Drosophila melanogaster CG2640, GH28833p

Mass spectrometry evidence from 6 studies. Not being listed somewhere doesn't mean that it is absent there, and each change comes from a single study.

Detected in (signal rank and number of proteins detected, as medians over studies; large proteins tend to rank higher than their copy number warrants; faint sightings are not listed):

male accessory gland	no. 780 of 1500 (1 study)
head	no. 1700 of 5300 (3 studies, 1000 to 2000)
prepupa	no. 2200 of 6900 (1 study)
larva	no. 2000 of 5100 (2 studies, 1100 to 2800)

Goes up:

whole third instar Drosophila melanogaster larvae | heterozygous atg2 mutation vs mtDNA mutator alone | 1.9× (n=4)
whole third instar Drosophila melanogaster larvae | heterozygous dilp1 mutation vs mtDNA mutator alone | 2.2× (n=4)

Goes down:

fat body of third instar Drosophila melanogaster larvae | POLγ exonuclease-deficient mtDNA mutator vs tamas wild-type control | 5× (n=4)
whole third instar Drosophila melanogaster larvae | POLγ exonuclease-deficient mtDNA mutator vs tamas wild-type control | 3.4× (n=4)
Drosophila melanogaster prepupae | Lsp2 knockdown vs control | 1.5× (n=6)